Title: Fh1 knockout versus Fh1-floxed mouse kidney epithelial cells: polar metabolites

This comparison sets an Fh1-null clone of mouse kidney epithelial cells against the parental Fh1-floxed cells, with both lines expressing Cas9 but no guide RNA. Fumarate hydratase converts fumarate to malate in the TCA cycle. Without it, fumarate builds up and reacts with cysteine thiols (succination), and it also drives the urea-cycle and purine-synthesis enzymes that normally release fumarate to run in reverse. Metabolites were extracted from subconfluent cultures and measured by HILIC LC-MS.

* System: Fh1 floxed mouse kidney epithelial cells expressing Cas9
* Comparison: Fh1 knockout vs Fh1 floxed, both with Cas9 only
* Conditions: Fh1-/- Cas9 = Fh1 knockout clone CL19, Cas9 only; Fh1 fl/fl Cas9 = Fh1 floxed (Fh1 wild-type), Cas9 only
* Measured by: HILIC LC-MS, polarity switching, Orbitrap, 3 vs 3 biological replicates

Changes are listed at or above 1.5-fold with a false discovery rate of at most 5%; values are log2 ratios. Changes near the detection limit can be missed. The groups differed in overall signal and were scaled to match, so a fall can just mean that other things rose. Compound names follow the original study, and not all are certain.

Of 173 compounds tested, 21 were higher and 39 lower in “Fh1-/- Cas9” than in “Fh1 fl/fl Cas9”.

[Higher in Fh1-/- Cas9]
compound	log2 ratio	replicates agreeing
S-(2-Succinyl)cysteine	+9.0	3/3
Succinyladenosine	+7.4	3/3
Argininosuccinic acid	+6.4	3/3
SAICAR	+6.4	3/3
S-Succinylglutathione	+6.2	3/3
Fumaric acid	+3.3	3/3
S-Lactoylglutathione	+2.5	3/3
1-Methylnicotinamide	+1.8	3/3
gamma-Glutamylcysteine	+1.6	3/3
CAR 16:0	+1.4	3/3
N6,N6,N6-Trimethyllysine	+1.4	3/3
CAR 16:1	+1.3	3/3
N-Acetylarginine	+1.2	3/3
CAR 6:0	+1.2	3/3
Cysteinylglycine	+1.2	3/3
Glutathione	+1.1	3/3
Inositol	+1.0	3/3
Choline	+1.0	3/3
AMP	+0.9	3/3
CAR 2:0	+0.9	3/3
Adenosine	+0.9	3/3

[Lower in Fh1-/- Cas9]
molecule	log2 ratio	replicates agreeing
N-Acetylaspartic acid	-5.1	3/3
Ophthalmic acid	-3.4	3/3
dCTP	-3.2	3/3
dATP	-3.1	3/3
CAR 3:0	-3.1	3/3
5-Formamidoimidazole-4-carboxamide ribotide	-2.2	3/3
N-Acetylglutamine	-2.1	3/3
Aconitic acid	-2.0	3/3
Malic acid	-1.9	3/3
N-Acetylglutamic acid	-1.9	3/3
Cystathionine	-1.8	3/3
Proline	-1.7	3/3
CAR 5:0	-1.6	3/3
N-Acetylaspartylglutamic acid	-1.6	3/3
Pentose bisphosphate	-1.5	3/3
Aspartic acid	-1.4	3/3
Glutamic acid	-1.4	3/3
Hypoxanthine	-1.4	3/3
Orotidine	-1.3	3/3
UTP	-1.2	3/3
CTP	-1.2	3/3
Phosphoserine	-1.2	3/3
Homocitrulline	-1.1	3/3
dTTP	-1.1	3/3
Uridine	-1.0	3/3
Gluconic acid	-1.0	3/3
2-Oxoglutaric acid	-0.9	3/3
4-Methyl-2-oxopentanoic acid	-0.9	3/3
4-Hydroxyphenyllactic acid	-0.9	3/3
Phosphocreatine	-0.9	3/3
beta-Citrylglutamic acid	-0.8	3/3
CDP	-0.8	3/3
dTMP	-0.8	3/3
Citric acid	-0.7	3/3
Cytosine	-0.7	3/3
Orotic acid	-0.7	3/3
Homocysteine	-0.6	3/3
gamma-Glutamylglycine	-0.6	3/3
ATP	-0.6	3/3

The largest increases are the hallmark products of fumarate accumulation: S-(2-succinyl)cysteine, succinyladenosine, argininosuccinate, SAICAR and S-succinylglutathione, with fumarate itself about tenfold higher. Malate falls, as expected downstream of the blocked enzyme, along with aconitate, glutamate, aspartate, N-acetylaspartate and several nucleotide triphosphates. The knockout is a single clone, so smaller changes may partly reflect clonal differences rather than Fh1 loss.